Leukocyte cell-derived chemotaxin-2 (LECT2) in Homo sapiens

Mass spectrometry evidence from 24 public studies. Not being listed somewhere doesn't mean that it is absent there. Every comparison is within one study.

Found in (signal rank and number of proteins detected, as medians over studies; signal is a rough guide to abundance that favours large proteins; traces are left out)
  nucleus pulposus  rank 57 of 830 (1 study)
  outer annulus fibrosus  rank 99 of 1500 (1 study)
  NP/inner annulus fibrosus  rank 82 of 990 (1 study)
  inner annulus fibrosus  rank 90 of 970 (1 study)
  intervertebral disc  rank 170 of 1400 (1 study)
  articular cartilage  rank 160 of 630 (3 studies, 45 to 340)
  blood serum  rank 260 of 940 (2 studies, 140 to 380)
  cartilage  rank 220 of 620 (1 study)
  blood plasma  rank 430 of 840 (1 study)
  aqueous humor  rank 420 of 780 (3 studies, 340 to 850)
  carotid atherosclerotic plaque  rank 1500 of 4400 (1 study)
  intervertebral disc (Homo sapiens with Mycobacterium tuberculosis)  rank 840 of 1400 (1 study)
  3D bone model  rank 1500 of 3300 (1 study)
  thoracic aorta  rank 3100 of 6800 (1 study)
  articular chondrocytes  rank 4600 of 7200 (1 study)

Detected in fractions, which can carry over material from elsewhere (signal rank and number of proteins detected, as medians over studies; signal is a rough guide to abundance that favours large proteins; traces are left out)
  aorta, heparin cation exchange peak  rank 450 of 1900 (1 study)

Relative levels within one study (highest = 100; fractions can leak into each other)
  stromal vascular fraction 100
  fractions of MDA-MB-231 cells: large extracellular vesicles 100, small extracellular vesicles 10

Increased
  aortic valve tissue from human patients; severe calcific aortic stenosis vs non-stenotic controls: 3.1× (n=9)
  human Huh7 hepatoma cells; 1 mM FAC vs untreated: 1.9× (n=4)
  human Huh7 hepatoma cells; 10 mM FAC vs untreated: 2.4× (n=4)
  human Huh7 hepatoma cells; 1 mM FAC with copper vs untreated: 1.9× (n=4)
  human Huh7 hepatoma cells; 10 mM FAC with copper vs untreated: 2.6× (n=4)
  tissue-engineered human veins; reconditioning with whole blood vs decellularized: 2.5× (n=15)

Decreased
  serum-free culture medium of human MDA-MB-231 breast cancer cells; palbociclib (7 days) vs DMSO: 1.7× (n=3)

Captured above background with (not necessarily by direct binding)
  human cerebrospinal fluid peptides in the flow-through of mixed-mode anion exchange glycopeptide enrichment; nanoparticle set A enrichment vs no nanoparticles: 18× (n=2)
  human cerebrospinal fluid peptides in the flow-through of mixed-mode anion exchange glycopeptide enrichment; nanoparticle set B enrichment vs no nanoparticles: 4.5× (n=2)

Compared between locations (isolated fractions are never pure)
  Homo sapiens; whole adipose tissue vs stromal vascular fraction: quantified only in Stromal vascular fraction (n=7)